Arhgef19, Rho guanine nucleotide exchange factor 19, Mus musculus

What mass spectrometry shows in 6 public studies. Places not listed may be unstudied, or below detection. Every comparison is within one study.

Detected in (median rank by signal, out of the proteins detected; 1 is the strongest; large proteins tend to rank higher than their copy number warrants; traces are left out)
- skin fibroblasts; rank 2900 of 5400 (1 study)
- reprogrammed hepatocytes; rank 2600 of 3800 (1 study)

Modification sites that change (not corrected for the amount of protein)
- S127 phosphorylation (Q8BWA8): hippocampus of adult male C57BL/6N mice; pilocarpine-induced status epilepticus vs mock treatment, both 24 h after, diazepam given to both: 1.3x lower (n=4)
- S195 phosphorylation (Q8BWA8): cortex of 4-6 week-old mice; TrkC D240A;D242A knock-in vs wild type: 1.5x higher (n=4)
- S336 phosphorylation (Q8BWA8): ULK1/ULK2 double knockout mouse embryonic fibroblasts; HBSS starvation (1 h) vs fed DMEM, in ULK1-re-expressing cells: 1.5x higher (n=5)
- S336 phosphorylation (Q8BWA8): mouse NMuMG mammary epithelial cells stably expressing the indicated construct; Fgfr2 lacking exon 18 overexpression vs GFP: 1.6x higher (n=4)